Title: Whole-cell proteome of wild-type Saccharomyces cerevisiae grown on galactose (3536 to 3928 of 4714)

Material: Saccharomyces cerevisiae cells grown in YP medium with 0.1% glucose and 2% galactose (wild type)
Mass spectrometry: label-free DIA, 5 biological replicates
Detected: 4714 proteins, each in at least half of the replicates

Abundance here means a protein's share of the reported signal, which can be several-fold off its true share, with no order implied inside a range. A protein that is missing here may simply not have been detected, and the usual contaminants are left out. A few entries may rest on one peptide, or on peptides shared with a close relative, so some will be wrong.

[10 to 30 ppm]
{"gene_name": "ACK1", "description": "Activator of C kinase protein 1"}
{"gene_name": "ADY2", "description": "Accumulation of dyads protein 2"}
{"gene_name": "AGC1", "description": "Mitochondrial aspartate-glutamate transporter AGC1"}
{"gene_name": "AGP2", "description": "General amino acid permease AGP2"}
{"gene_name": "AI4", "description": "Intron-encoded DNA endonuclease aI4"}
{"gene_name": "ALG3", "description": "Dol-P-Man:Man(5)GlcNAc(2)-PP-Dol alpha-1,3-mannosyltransferase"}
{"gene_name": "ALK1", "description": "Serine/threonine-protein kinase Haspin homolog ALK1"}
{"gene_name": "ALR2/ALR1", "description": "Magnesium transporter ALR2"}
{"gene_name": "ALT2", "description": "Inactive alanine aminotransferase"}
{"gene_name": "APQ12", "description": "Nuclear membrane organization protein APQ12"}
{"gene_name": "APS2", "description": "AP-2 complex subunit sigma"}
{"gene_name": "ARP6", "description": "Actin-like protein ARP6"}
{"gene_name": "ART5", "description": "Arrestin-related trafficking adapter 5"}
{"gene_name": "ATG11", "description": "Autophagy-related protein 11"}
{"gene_name": "ATG15", "description": "Putative lipase ATG15"}
{"gene_name": "ATG2", "description": "Autophagy-related protein 2"}
{"gene_name": "ATG4", "description": "Cysteine protease ATG4"}
{"gene_name": "ATG7", "description": "Ubiquitin-like modifier-activating enzyme ATG7"}
{"gene_name": "AVO1", "description": "Target of rapamycin complex 2 subunit AVO1"}
{"gene_name": "BCD1", "description": "Box C/D snoRNA protein 1"}
{"gene_name": "BCK1", "description": "Serine/threonine-protein kinase BCK1/SLK1/SSP31"}
{"gene_name": "BDS1", "description": "Alkyl/aryl-sulfatase BDS1"}
{"gene_name": "BET5", "description": "Trafficking protein particle complex subunit BET5"}
{"gene_name": "BNR1", "description": "BNI1-related protein 1"}
{"gene_name": "BRR1", "description": "Pre-mRNA-splicing factor BRR1"}
{"gene_name": "BRR6", "description": "Nucleus export protein BRR6"}
{"gene_name": "BSC6", "description": "Bypass of stop codon protein 6"}
{"gene_name": "BSD2", "description": "Metal homeostatis protein BSD2"}
{"gene_name": "BTS1", "description": "Geranylgeranyl pyrophosphate synthase BTS1"}
{"gene_name": "BUD13", "description": "Pre-mRNA-splicing factor CWC26"}
{"gene_name": "BYE1", "description": "Transcription factor BYE1"}
{"gene_name": "CAF4", "description": "CCR4-associated factor 4"}
{"gene_name": "CCC2", "description": "Copper-transporting ATPase"}
{"gene_name": "CCE1", "description": "Cruciform cutting endonuclease 1, mitochondrial"}
{"gene_name": "CCL1", "description": "Cyclin CCL1"}
{"gene_name": "CDC13", "description": "Cell division control protein 13"}
{"gene_name": "CDC16", "description": "Anaphase-promoting complex subunit CDC16"}
{"gene_name": "CDC5", "description": "Cell cycle serine/threonine-protein kinase CDC5/MSD2"}
{"gene_name": "CEF1", "description": "Pre-mRNA-splicing factor CEF1"}
{"gene_name": "CHS2", "description": "Chitin synthase 2"}
{"gene_name": "CHS6", "description": "Chitin biosynthesis protein CHS6"}
{"gene_name": "CLD1", "description": "Cardiolipin-specific deacylase 1, mitochondrial"}
{"gene_name": "COQ4", "description": "Ubiquinone biosynthesis protein COQ4, mitochondrial"}
{"gene_name": "COS5/COS7", "description": "Protein COS5"}
{"gene_name": "COS6", "description": "Protein COS6"}
{"gene_name": "CSA1", "description": "CDC5 pindle pole body anchor protein 1"}
{"gene_name": "CSM3", "description": "Chromosome segregation in meiosis protein 3"}
{"gene_name": "CSS3", "description": "Secreted protein CSS3"}
{"gene_name": "CUZ1", "description": "CDC48-associated ubiquitin-like/zinc finger protein 1"}
{"gene_name": "CWC22", "description": "Pre-mRNA-splicing factor CWC22"}
{"gene_name": "CYC2", "description": "Cytochrome c mitochondrial import factor CYC2"}
{"gene_name": "CYC7", "description": "Cytochrome c isoform 2"}
{"gene_name": "DAS1", "description": "F-box protein DAS1"}
{"gene_name": "DDC1", "description": "DNA damage checkpoint protein 1"}
{"gene_name": "DIB1", "description": "Spliceosomal protein DIB1"}
{"gene_name": "DIE2", "description": "Dol-P-Glc:Glc(2)Man(9)GlcNAc(2)-PP-Dol alpha-1,2-glucosyltransferase"}
{"gene_name": "DMA1/DMA2", "description": "E3 ubiquitin-protein ligase DMA1"}
{"gene_name": "DOA4", "description": "Ubiquitin carboxyl-terminal hydrolase 4"}
{"gene_name": "DOT1", "description": "Histone-lysine N-methyltransferase, H3 lysine-79 specific"}
{"gene_name": "DPB3", "description": "DNA polymerase epsilon subunit C"}
{"gene_name": "DPB4", "description": "DNA polymerase epsilon subunit D"}
{"gene_name": "DSE2", "description": "Protein DSE2"}
{"gene_name": "DUG3", "description": "Probable glutamine amidotransferase DUG3"}
{"gene_name": "EAR1", "description": "Protein EAR1"}
{"gene_name": "EBS1", "description": "Nonsense-mediated mRNA decay factor EBS1"}
{"gene_name": "ECM2", "description": "Pre-mRNA-splicing factor SLT11"}
{"gene_name": "ECM32", "description": "Putative ATP-dependent RNA helicase ECM32"}
{"gene_name": "ELG1", "description": "Telomere length regulation protein ELG1"}
{"gene_name": "ENA5", "description": "Sodium/potassium exporting P-type ATPase 5"}
{"gene_name": "ENV7", "description": "Serine/threonine-protein kinase ENV7"}
{"gene_name": "EXO5", "description": "Exonuclease V, mitochondrial"}
{"gene_name": "FAB1", "description": "1-phosphatidylinositol 3-phosphate 5-kinase FAB1"}
{"gene_name": "FAP1", "description": "FKBP12-associated protein 1"}
{"gene_name": "FAR7", "description": "Factor arrest protein 7"}
{"gene_name": "FDO1", "description": "Protein FDO1"}
{"gene_name": "FMP40", "description": "Protein adenylyltransferase SelO, mitochondrial"}
{"gene_name": "GDT1", "description": "Divalent cation/proton antiporter GDT1"}
{"gene_name": "GIP2", "description": "GLC7-interacting protein 2"}
{"gene_name": "GIP4", "description": "GLC7-interacting protein 4"}
{"gene_name": "GLD1", "description": "Golgi/endosome-localized DSC protein 1"}
{"gene_name": "GPI8", "description": "GPI-anchor transamidase"}
{"gene_name": "GPX2/HYR1", "description": "Glutathione peroxidase-like peroxiredoxin 2"}
{"gene_name": "GRR1", "description": "SCF E3 ubiquitin ligase complex F-box protein GRR1"}
{"gene_name": "GRS2", "description": "Glycine--tRNA ligase 2"}
{"gene_name": "GTO1", "description": "Glutathione S-transferase omega-like 1"}
{"gene_name": "GYP1", "description": "GTPase-activating protein GYP1"}
{"gene_name": "GYP6", "description": "GTPase-activating protein GYP6"}
{"gene_name": "HAP2", "description": "Transcriptional activator HAP2"}
{"gene_name": "HCS1", "description": "DNA polymerase alpha-associated DNA helicase A"}
{"gene_name": "HDA2", "description": "HDA1 complex subunit 2"}
{"gene_name": "HIP1", "description": "Histidine permease"}
{"gene_name": "HIT1", "description": "Protein HIT1"}
{"gene_name": "HSH49", "description": "Protein HSH49"}
{"gene_name": "HST1", "description": "NAD-dependent protein deacetylase HST1"}
{"gene_name": "HTD2", "description": "Hydroxyacyl-thioester dehydratase type 2, mitochondrial"}
{"gene_name": "HUA2", "description": "Protein HUA2"}
{"gene_name": "HUB1", "description": "Ubiquitin-like modifier HUB1"}
{"gene_name": "IES3", "description": "Ino eighty subunit 3"}
{"gene_name": "IGO2", "description": "mRNA stability protein IGO2"}
{"gene_name": "IMP2", "description": "Mitochondrial inner membrane protease subunit 2"}
{"gene_name": "IRE1", "description": "Serine/threonine-protein kinase/endoribonuclease IRE1"}
{"gene_name": "JHD2", "description": "Histone demethylase JHD2"}
{"gene_name": "JNM1", "description": "Nuclear migration protein JNM1"}
{"gene_name": "KHA1", "description": "K(+)/H(+) antiporter 1"}
{"gene_name": "KIP3", "description": "Kinesin-like protein KIP3"}
{"gene_name": "KNS1", "description": "Dual specificity protein kinase KNS1"}
{"gene_name": "KXD1", "description": "Biogenesis of lysosome-related organelles complex 1 subunit KXD1"}
{"gene_name": "LAA1", "description": "AP-1 accessory protein LAA1"}
{"gene_name": "LAG2", "description": "Cullin-associated NEDD8-dissociated protein 1 homolog"}
{"gene_name": "LAS1", "description": "Protein LAS1"}
{"gene_name": "LEA1", "description": "U2 small nuclear ribonucleoprotein A'"}
{"gene_name": "LEU3", "description": "Regulatory protein LEU3"}
{"gene_name": "LEU5", "description": "Mitochondrial carrier protein LEU5"}
{"gene_name": "LPL1", "description": "Lipid droplet phospholipase 1"}
{"gene_name": "LPX1", "description": "Peroxisomal membrane protein LPX1"}
{"gene_name": "LRS4", "description": "Monopolin complex subunit LRS4"}
{"gene_name": "LSB6", "description": "Phosphatidylinositol 4-kinase LSB6"}
{"gene_name": "LTE1", "description": "Guanine nucleotide exchange factor LTE1"}
{"gene_name": "LTO1", "description": "Protein LTO1"}
{"gene_name": "MCH1", "description": "Probable transporter MCH1"}
{"gene_name": "MCH4", "description": "Probable transporter MCH4"}
{"gene_name": "MCM21", "description": "Inner kinetochore subunit MCM21"}
{"gene_name": "MCP1", "description": "Mitochondrial adapter protein MCP1"}
{"gene_name": "MDM34", "description": "Mitochondrial distribution and morphology protein 34"}
{"gene_name": "MGL2", "description": "Monoacylglycerol lipase"}
{"gene_name": "MIL1", "description": "Probable lipase MIL1"}
{"gene_name": "MKK1", "description": "MAP kinase kinase MKK1/SSP32"}
{"gene_name": "MLH1", "description": "DNA mismatch repair protein MLH1"}
{"gene_name": "MMR1", "description": "Mitochondrial MYO2 receptor-related protein 1"}
{"gene_name": "MNT3", "description": "Alpha-1,3-mannosyltransferase MNT3"}
{"gene_name": "MRE11", "description": "Double-strand break repair protein MRE11"}
{"gene_name": "MRP35", "description": "Large ribosomal subunit protein bL35m"}
{"gene_name": "MSA2", "description": "Putative transcriptional activator MSA2"}
{"gene_name": "MSH3", "description": "DNA mismatch repair protein MSH3"}
{"gene_name": "MSL1", "description": "U2 small nuclear ribonucleoprotein B''"}
{"gene_name": "MTG1", "description": "Mitochondrial GTPase 1"}
{"gene_name": "MTG2", "description": "GTPase MTG2, mitochondrial"}
{"gene_name": "MTH1", "description": "Protein MTH1"}
{"gene_name": "NAS2", "description": "Probable 26S proteasome regulatory subunit p27"}
{"gene_name": "NBP35", "description": "Cytosolic Fe-S cluster assembly factor NBP35"}
{"gene_name": "NCE102", "description": "Non-classical export protein 2"}
{"gene_name": "NIT2", "description": "Deaminated glutathione amidase"}
{"gene_name": "NOP19", "description": "Nucleolar protein 19"}
{"gene_name": "NSE3", "description": "Non-structural maintenance of chromosome element 3"}
{"gene_name": "NSE4", "description": "Non-structural maintenance of chromosome element 4"}
{"gene_name": "NSI1", "description": "RNA polymerase I termination factor"}
{"gene_name": "NTR2", "description": "Pre-mRNA-splicing factor NTR2"}
{"gene_name": "NUD1", "description": "Protein NUD1"}
{"gene_name": "NUR1", "description": "Nuclear rim protein 1"}
{"gene_name": "NVJ1", "description": "Nucleus-vacuole junction protein 1"}
{"gene_name": "OKP1", "description": "Inner kinetochore subunit OKP1"}
{"gene_name": "ORC5", "description": "Origin recognition complex subunit 5"}
{"gene_name": "PAD1", "description": "Flavin prenyltransferase PAD1, mitochondrial"}
{"gene_name": "PDC5", "description": "Pyruvate decarboxylase isozyme 2"}
{"gene_name": "PDS1", "description": "Securin"}
{"gene_name": "PEF1", "description": "Peflin"}
{"gene_name": "PET191", "description": "Mitochondrial protein PET191"}
{"gene_name": "PET309", "description": "Mitochondrial COX1 translation regulator PET309"}
{"gene_name": "PEX12", "description": "Peroxisome assembly protein 12"}
{"gene_name": "PEX2", "description": "Peroxisomal biogenesis factor 2"}
{"gene_name": "PEX29", "description": "Peroxisomal membrane protein PEX29"}
{"gene_name": "PEX31", "description": "Peroxisomal membrane protein PEX31"}
{"gene_name": "PEX4", "description": "Ubiquitin-conjugating enzyme E2-21 kDa"}
{"gene_name": "PEX8", "description": "Peroxisomal biogenesis factor 8"}
{"gene_name": "PGD1", "description": "Mediator of RNA polymerase II transcription subunit 3"}
{"gene_name": "PGS1", "description": "CDP-diacylglycerol--glycerol-3-phosphate 3-phosphatidyltransferase"}
{"gene_name": "PIG2", "description": "GSY2-interacting protein PIG2"}
{"gene_name": "PKH2", "description": "Serine/threonine-protein kinase PKH2"}
{"gene_name": "PMT3", "description": "Dolichyl-phosphate-mannose--protein mannosyltransferase 3"}
{"gene_name": "PMT7", "description": "Probable dolichyl-phosphate-mannose--protein mannosyltransferase 7"}
{"gene_name": "PNS1", "description": "Protein PNS1"}
{"gene_name": "POG1", "description": "Transcriptional activator POG1"}
{"gene_name": "POX1", "description": "Acyl-coenzyme A oxidase"}
{"gene_name": "PPZ2", "description": "Serine/threonine-protein phosphatase PP-Z2"}
{"gene_name": "PRP24", "description": "U4/U6 snRNA-associated-splicing factor PRP24"}
{"gene_name": "PRP9", "description": "Pre-mRNA-splicing factor PRP9"}
{"gene_name": "PTC6", "description": "[Pyruvate dehydrogenase [acetyl-transferring]]-phosphatase 2, mitochondrial"}
{"gene_name": "PTP1", "description": "Tyrosine-protein phosphatase 1"}
{"gene_name": "PUT4", "description": "Proline-specific permease"}
{"gene_name": "PXL1", "description": "Paxillin-like protein 1"}
{"gene_name": "RAD10", "description": "DNA repair protein RAD10"}
{"gene_name": "RAD30", "description": "DNA polymerase eta"}
{"gene_name": "RAD33", "description": "DNA repair protein RAD33"}
{"gene_name": "RAD53", "description": "Serine/threonine-protein kinase RAD53"}
{"gene_name": "RGC1", "description": "Regulator of the glycerol channel 1"}
{"gene_name": "RGD3", "description": "Rho-GTPase-activating protein RGD3"}
{"gene_name": "RIC1", "description": "Guanine nucleotide exchange factor subunit RIC1"}
{"gene_name": "RIF1", "description": "Telomere length regulator protein RIF1"}
{"gene_name": "RIT1", "description": "tRNA A64-2'-O-ribosylphosphate transferase"}
{"gene_name": "RNH201", "description": "Ribonuclease H2 subunit A"}
{"gene_name": "ROD1", "description": "Protein ROD1"}
{"gene_name": "ROM2", "description": "RHO1 GDP-GTP exchange protein 2"}
{"gene_name": "ROX1", "description": "Repressor ROX1"}
{"gene_name": "RPL13A", "description": "Large ribosomal subunit protein eL13A"}
{"gene_name": "RTC1", "description": "Restriction of telomere capping protein 1"}
{"gene_name": "RTT101", "description": "Cullin-8"}
{"gene_name": "SAD1", "description": "Pre-mRNA-splicing factor SAD1"}
{"gene_name": "SAK1", "description": "SNF1-activating kinase 1"}
{"gene_name": "SAS4", "description": "Something about silencing protein 4"}
{"gene_name": "SBE22", "description": "Protein SBE22"}
{"gene_name": "SCC4", "description": "MAU2 chromatid cohesion factor homolog"}
{"gene_name": "SCM3", "description": "Protein SCM3"}
{"gene_name": "SDH6", "description": "Succinate dehydrogenase assembly factor 1, mitochondrial"}
{"gene_name": "SEC20", "description": "Protein transport protein SEC20"}
{"gene_name": "SFC1", "description": "Succinate/fumarate mitochondrial transporter"}
{"gene_name": "SFL1", "description": "Flocculation suppression protein"}
{"gene_name": "SIC1", "description": "Protein SIC1"}
{"gene_name": "SIR2", "description": "NAD-dependent histone deacetylase SIR2"}
{"gene_name": "SLM2", "description": "Phosphatidylinositol 4,5-bisphosphate-binding protein SLM2"}
{"gene_name": "SLN1", "description": "Osmosensing histidine protein kinase SLN1"}
{"gene_name": "SMC6", "description": "Structural maintenance of chromosomes protein 6"}
{"gene_name": "SMX2", "description": "Small nuclear ribonucleoprotein G"}
{"gene_name": "SNA4", "description": "Protein SNA4"}
{"gene_name": "SNG1", "description": "Nitrosoguanidine resistance protein SNG1"}
{"gene_name": "SNP1", "description": "U1 small nuclear ribonucleoprotein 70 kDa homolog"}
{"gene_name": "SNU56", "description": "56 kDa U1 small nuclear ribonucleoprotein component"}
{"gene_name": "SOV1", "description": "Protein SOV1, mitochondrial"}
{"gene_name": "SPC25", "description": "Kinetochore protein SPC25"}
{"gene_name": "SPC72", "description": "Gamma tubulin complex adapter SPC72"}
{"gene_name": "SPP1", "description": "COMPASS component SPP1"}
{"gene_name": "SPP2", "description": "Pre-mRNA-splicing factor SPP2"}
{"gene_name": "SPP41", "description": "Protein SPP41"}
{"gene_name": "SPT10", "description": "Protein SPT10"}
{"gene_name": "SPT23", "description": "Protein SPT23"}
{"gene_name": "SPT3", "description": "SAGA complex subunit SPT3"}
{"gene_name": "SSH4", "description": "Protein SSH4"}
{"gene_name": "STP2", "description": "Transcription factor STP2"}
{"gene_name": "STP22", "description": "Suppressor protein STP22 of temperature-sensitive alpha-factor receptor and arginine permease"}
{"gene_name": "STP3", "description": "Zinc finger protein STP3"}
{"gene_name": "SWC3", "description": "SWR1-complex protein 3"}
{"gene_name": "SWC5", "description": "SWR1-complex protein 5"}
{"gene_name": "SWR1", "description": "Helicase SWR1"}
{"gene_name": "SYN8", "description": "Syntaxin-8"}
{"gene_name": "TAD1", "description": "tRNA-specific adenosine deaminase 1"}
{"gene_name": "TAM41", "description": "Phosphatidate cytidylyltransferase, mitochondrial"}
{"gene_name": "TDA5", "description": "Uncharacterized oxidoreductase TDA5"}
{"gene_name": "TEA1", "description": "TY1 enhancer activator"}
{"gene_name": "TGL4", "description": "Triacylglycerol lipase 4"}
{"gene_name": "TGL5", "description": "Triacylglycerol lipase 5"}
{"gene_name": "TOF1", "description": "Topoisomerase 1-associated factor 1"}
{"gene_name": "TPC1", "description": "Mitochondrial thiamine pyrophosphate carrier 1"}
{"gene_name": "TPO1", "description": "Polyamine transporter 1"}
{"gene_name": "TRM112", "description": "Multifunctional methyltransferase subunit TRM112"}
{"gene_name": "TRS20", "description": "Trafficking protein particle complex subunit 20"}
{"gene_name": "TRS65", "description": "Trafficking protein particle complex II-specific subunit 65"}
{"gene_name": "TRS85", "description": "Trafficking protein particle complex III-specific subunit 85"}
{"gene_name": "TSA2", "description": "Peroxiredoxin TSA2"}
{"gene_name": "TTI1", "description": "TEL2-interacting protein 1"}
{"gene_name": "TY1B-DR4/TY1B-OL", "description": "Transposon Ty1-DR4 Gag-Pol polyprotein"}
{"gene_name": "UBP7", "description": "Ubiquitin carboxyl-terminal hydrolase 7"}
{"gene_name": "UBX6", "description": "UBX domain-containing protein 6"}
{"gene_name": "UIP3/KTD1", "description": "ULP1-interacting protein 3"}
{"gene_name": "ULP1", "description": "Ubiquitin-like-specific protease 1"}
{"gene_name": "USE1", "description": "Protein transport protein USE1"}
{"gene_name": "VAM6", "description": "Vacuolar morphogenesis protein 6"}
{"gene_name": "VBA1", "description": "Vacuolar basic amino acid transporter 1"}
{"gene_name": "VID28", "description": "GID complex subunit 5"}
{"gene_name": "VMA16", "description": "V-type proton ATPase subunit c''"}
{"gene_name": "VPS15", "description": "Serine/threonine-protein kinase VPS15"}
{"gene_name": "VPS28", "description": "Vacuolar protein sorting-associated protein 28"}
{"gene_name": "VPS3", "description": "Vacuolar protein sorting-associated protein 3"}
{"gene_name": "VTH1/VTH2/YNR065C", "description": "VPS10 homolog 1"}
{"gene_name": "VTS1", "description": "RNA-binding protein VTS1"}
{"gene_name": "WAR1", "description": "Weak acid resistance protein 1"}
{"gene_name": "WHI5", "description": "G1-specific transcriptional repressor WHI5"}
{"gene_name": "WTM2", "description": "Transcriptional modulator WTM2"}
{"gene_name": "YAP3", "description": "AP-1-like transcription factor YAP3"}
{"gene_name": "YAP6", "description": "AP-1-like transcription factor YAP6"}
{"gene_name": "YBR197C", "description": "Uncharacterized protein YBR197C"}
{"gene_name": "YBR241C", "description": "Probable metabolite transport protein YBR241C"}
{"gene_name": "YCG1", "description": "Condensin complex subunit 3"}
{"gene_name": "YDC1", "description": "Alkaline ceramidase YDC1"}
{"gene_name": "YDR131C", "description": "F-box protein YDR131C"}
{"gene_name": "YDR415C", "description": "Probable aminopeptidase YDR415C"}
{"gene_name": "YEL043W", "description": "Uncharacterized protein YEL043W"}
{"gene_name": "YGR042W", "description": "Uncharacterized protein YGR042W"}
{"gene_name": "YGR237C", "description": "Uncharacterized protein YGR237C"}
{"gene_name": "YJL070C", "description": "Inactive deaminase YJL070C"}
{"gene_name": "YKE2", "description": "Prefoldin subunit 6"}
{"gene_name": "YKR011C", "description": "Uncharacterized protein YKR011C"}
{"gene_name": "YKU80", "description": "ATP-dependent DNA helicase II subunit 2"}
{"gene_name": "YLR152C", "description": "Uncharacterized transporter YLR152C"}
{"gene_name": "YLR326W", "description": "Uncharacterized membrane protein YLR326W"}
{"gene_name": "YLR352W", "description": "F-box protein YLR352W"}
{"gene_name": "YML020W", "description": "Uncharacterized protein YML020W"}
{"gene_name": "YMR074C", "description": "Uncharacterized protein YMR074C"}
{"gene_name": "YMR102C", "description": "WD repeat-containing protein YMR102C"}
{"gene_name": "YMR114C", "description": "Abasic site processing protein YMR114C"}
{"gene_name": "YMR295C", "description": "Uncharacterized protein YMR295C"}
{"gene_name": "YNL011C", "description": "Uncharacterized protein YNL011C"}
{"gene_name": "YNL193W", "description": "Uncharacterized protein YNL193W"}
{"gene_name": "YNR065C", "description": "Uncharacterized membrane glycoprotein YNR065C"}
{"gene_name": "YOS9", "description": "Protein OS-9 homolog"}
{"gene_name": "YPK9", "description": "Vacuolar cation-transporting ATPase YPK9"}
{"gene_name": "YPL107W", "description": "UPF0651 protein YPL107W, mitochondrial"}
{"gene_name": "YPL108W", "description": "Uncharacterized protein YPL108W"}
{"gene_name": "YPL113C", "description": "Putative 2-hydroxyacid dehydrogenase YPL113C"}
{"gene_name": "YPR003C", "description": "Putative sulfate transporter YPR003C"}
{"gene_name": "YPR063C", "description": "Uncharacterized protein YPR063C"}
{"gene_name": "YPR147C", "description": "Lipid droplet-associated triacylglycerol lipase"}
{"gene_name": "YSP2", "description": "Membrane-anchored lipid-binding protein YSP2"}
{"gene_name": "ZDS1", "description": "Protein ZDS1"}
{"gene_name": "ZRG17", "description": "Protein ZRG17"}
{"gene_name": "ZRT1", "description": "Zinc-regulated transporter 1"}
{"gene_name": "ZRT2", "description": "Zinc-regulated transporter 2"}

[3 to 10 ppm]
{"gene_name": "AIR1", "description": "Protein AIR1"}
{"gene_name": "ALG13", "description": "UDP-N-acetylglucosamine transferase subunit ALG13"}
{"gene_name": "ATG40", "description": "Autophagy-related protein 40"}
{"gene_name": "AXL1", "description": "Putative protease AXL1"}
{"gene_name": "BSC5", "description": "Bypass of stop codon protein 5"}
{"gene_name": "BUB2", "description": "Mitotic check point protein BUB2"}
{"gene_name": "CAF130", "description": "Protein CAF130"}
{"gene_name": "CBF2", "description": "Centromere DNA-binding protein complex CBF3 subunit A"}
{"gene_name": "CDC40", "description": "Pre-mRNA-processing factor 17"}
{"gene_name": "CLF1", "description": "Pre-mRNA-splicing factor CLF1"}
{"gene_name": "CLN2", "description": "G1/S-specific cyclin CLN2"}
{"gene_name": "CRM2", "description": "Homeostatic regulator of DAG"}
{"gene_name": "CSR2", "description": "Transcription factor CSR2"}
{"gene_name": "CWC24", "description": "Pre-mRNA-splicing factor CWC24"}
{"gene_name": "EAF7", "description": "Chromatin modification-related protein EAF7"}
{"gene_name": "ECI1", "description": "3,2-trans-enoyl-CoA isomerase"}
{"gene_name": "FRQ1", "description": "Calcium-binding protein NCS-1"}
{"gene_name": "FRT1", "description": "Protein HPH1"}
{"gene_name": "GCN4", "description": "General control transcription factor GCN4"}
{"gene_name": "GOT1", "description": "Protein transport protein GOT1"}
{"gene_name": "GPI11", "description": "Glycosylphosphatidylinositol anchor biosynthesis protein 11"}
{"gene_name": "GPI14", "description": "GPI mannosyltransferase 1"}
{"gene_name": "HCM1", "description": "Forkhead transcription factor HCM1"}
{"gene_name": "INO4", "description": "Protein INO4"}
{"gene_name": "ISF1", "description": "Increasing suppression factor 1"}
{"gene_name": "LAM1", "description": "Membrane-anchored lipid-binding protein LAM1"}
{"gene_name": "LAS21", "description": "GPI ethanolamine phosphate transferase 2"}
{"gene_name": "LDB17", "description": "Protein LDB17"}
{"gene_name": "LIN1", "description": "Protein LIN1"}
{"gene_name": "MAL33", "description": "Maltose fermentation regulatory protein MAL33"}
{"gene_name": "MFB1", "description": "Mitochondrial F-box protein MFB1"}
{"gene_name": "MME1", "description": "Mitochondrial magnesium exporter 1"}
{"gene_name": "MNT2", "description": "Alpha-1,3-mannosyltransferase MNT2"}
{"gene_name": "MPO1", "description": "2-hydroxy-palmitic acid dioxygenase MPO1"}
{"gene_name": "MTM1", "description": "Mitochondrial carrier protein MTM1"}
{"gene_name": "NHX1", "description": "Endosomal/prevacuolar sodium/hydrogen exchanger"}
{"gene_name": "NNF1", "description": "Kinetochore-associated protein NNF1"}
{"gene_name": "NNF2", "description": "Protein NNF2"}
{"gene_name": "NSE5", "description": "Non-structural maintenance of chromosome element 5"}
{"gene_name": "PCL8", "description": "PHO85 cyclin-8"}
{"gene_name": "PIF1", "description": "ATP-dependent DNA helicase PIF1"}
{"gene_name": "PMT5", "description": "Dolichyl-phosphate-mannose--protein mannosyltransferase 5"}
{"gene_name": "POL32", "description": "DNA polymerase delta subunit 3"}
{"gene_name": "POR2", "description": "Non-selective voltage-gated ion channel 2"}
{"gene_name": "PPG1", "description": "Serine/threonine-protein phosphatase PP2A-like PPG1"}
{"gene_name": "PPS1", "description": "Dual specificity protein phosphatase PPS1"}
{"gene_name": "PRM5", "description": "Pheromone-regulated membrane protein 5"}
{"gene_name": "PRP45", "description": "Pre-mRNA-processing protein 45"}
{"gene_name": "PUS9", "description": "tRNA pseudouridine(32) synthase, mitochondrial"}
{"gene_name": "RAD7", "description": "DNA repair protein RAD7"}
{"gene_name": "RFX1", "description": "RFX-like DNA-binding protein RFX1"}
{"gene_name": "RNH1", "description": "Ribonuclease H"}
{"gene_name": "SAC3", "description": "Nuclear mRNA export protein SAC3"}
{"gene_name": "SAT4", "description": "Serine/threonine-protein kinase HAL4/SAT4"}
{"gene_name": "SEG2", "description": "Eisosome protein SEG2"}
{"gene_name": "SEI1", "description": "Seipin"}
{"gene_name": "SHE1", "description": "Mitotic spindle-associated protein SHE1"}
{"gene_name": "SHU1", "description": "Suppressor of HU sensitivity involved in recombination protein 1"}
{"gene_name": "SMC5", "description": "Structural maintenance of chromosomes protein 5"}
{"gene_name": "SPP382", "description": "Pre-mRNA-splicing factor SPP382"}
{"gene_name": "SSY5", "description": "SPS-sensor serine protease component SSY5"}
{"gene_name": "SYG1", "description": "Protein SYG1"}
{"gene_name": "TAD3", "description": "tRNA-specific adenosine deaminase subunit TAD3"}
{"gene_name": "TFC6", "description": "Transcription factor tau 91 kDa subunit"}
{"gene_name": "TFC8", "description": "Transcription factor tau 60 kDa subunit"}
{"gene_name": "TGS1", "description": "Trimethylguanosine synthase"}
{"gene_name": "THP1", "description": "Nuclear mRNA export protein THP1"}
{"gene_name": "TMN2", "description": "Transmembrane 9 superfamily member 2"}
{"gene_name": "TRS33", "description": "Trafficking protein particle complex subunit 33"}
{"gene_name": "TSC11", "description": "Target of rapamycin complex 2 subunit TSC11"}
{"gene_name": "ULA1", "description": "NEDD8-activating enzyme E1 regulatory subunit"}
{"gene_name": "UPS1", "description": "Protein UPS1, mitochondrial"}
{"gene_name": "USB1", "description": "U6 snRNA phosphodiesterase 1"}
{"gene_name": "VFA1", "description": "VPS4-associated protein 1"}
{"gene_name": "VPS20", "description": "Vacuolar protein sorting-associated protein 20"}
{"gene_name": "VPS64", "description": "Vacuolar protein sorting-associated protein 64"}
{"gene_name": "VPS71", "description": "Vacuolar protein sorting-associated protein 71"}
{"gene_name": "YCR061W", "description": "Uncharacterized membrane protein YCR061W"}
{"gene_name": "YER137C", "description": "Uncharacterized protein YEL137C"}
{"gene_name": "YFH1", "description": "Frataxin homolog, mitochondrial"}
{"gene_name": "YKL023C-A", "description": "Uncharacterized protein YKL023C-A"}
{"gene_name": "YKU70", "description": "ATP-dependent DNA helicase II subunit 1"}
{"gene_name": "YMD8", "description": "Putative nucleotide-sugar transporter YMD8"}
{"gene_name": "YMR160W", "description": "Uncharacterized protein YMR160W"}
{"gene_name": "YMR262W", "description": "Uncharacterized deoxyribonuclease YMR262W"}
{"gene_name": "YNL046W", "description": "Uncharacterized endoplasmic reticulum membrane protein YNL046W"}
{"gene_name": "YNR068C", "description": "Uncharacterized protein YNR068C"}
{"gene_name": "YTP1", "description": "Protein YTP1"}